# SLH1, RQC trigger complex helicase SLH1 in Saccharomyces cerevisiae [P53327]

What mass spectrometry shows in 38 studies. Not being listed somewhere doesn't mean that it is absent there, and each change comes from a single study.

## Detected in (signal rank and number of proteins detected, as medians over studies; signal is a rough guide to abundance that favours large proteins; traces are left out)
cultured cells; rank 2000 of 3800 (31 studies, middle half 1500 to 2300)

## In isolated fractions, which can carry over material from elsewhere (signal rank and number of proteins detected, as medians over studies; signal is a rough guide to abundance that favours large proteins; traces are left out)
cultured cells, chromatin; rank 580 of 4300 (2 studies, 510 to 640)
cultured cells, nucleus; rank 580 of 3400 (1 study)
cultured cells, carbonate-washed membranes; rank 590 of 2900 (1 study)
cultured cells, crude membranes; rank 980 of 3500 (1 study)

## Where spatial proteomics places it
cytosol; yeast cells

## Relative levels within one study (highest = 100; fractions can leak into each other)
fractions of cultured cells: carbonate-washed membranes 100, crude membranes 58, ER membranes, Rtn1 immunoisolation 49, whole 39
fractions of cultured cells: 24,000 g pellet 100, 12,000 g pellet 80, 78,000 g pellet 79, 6,000 g pellet 53, down to cytosol 2

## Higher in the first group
Saccharomyces cerevisiae cells; 37 °C for 60 min vs 25 °C, Hsf1-depleted Msn2/4-deleted cells: 2.3-fold (n=3)
Saccharomyces cerevisiae cells; Hsf1 depletion with Msn2/Msn4 deletion vs wild type, at 37 °C for 60 min: 3.8-fold (n=3)
Saccharomyces cerevisiae cells; gid9 deletion vs wild type, both on ethanol: 1.5-fold (n=4)

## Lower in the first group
Saccharomyces cerevisiae chemostat cultures at dilution rate 0.2 per hour; nitrogen limitation (C/N 30) vs carbon limitation: 1.3-fold (n=2)
Saccharomyces cerevisiae chemostat cultures at dilution rate 0.2 per hour; nitrogen limitation (C/N 50) vs carbon limitation: 1.5-fold (n=2)
Saccharomyces cerevisiae cells; 42 °C for 60 min vs 25 °C, wild type: quantified only in WT soluble 25C (n=3)
Saccharomyces cerevisiae cells; Hsf1 depletion with Msn2/Msn4 deletion vs wild type, at 25 °C: 5.5-fold (n=3)
clarified lysate of Saccharomyces cerevisiae BY4742 cells from log-phase culture; desiccated and rehydrated soluble fraction vs total lysate: 2-fold (n=3)

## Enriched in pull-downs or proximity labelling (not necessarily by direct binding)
pull-downs with DNA baits from soluble protein extracts of wild-type Saccharomyces cerevisiae cells; telomeric DNA bait vs control DNA bait pull-down: 42-fold (n=4)

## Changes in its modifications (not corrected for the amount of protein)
S273 phosphorylation (P53327): Saccharomyces cerevisiae wild-type cells grown in synthetic dextrose complete medium; nitrogen starvation vs exponential growth, wild type: 5.3-fold higher (n=6)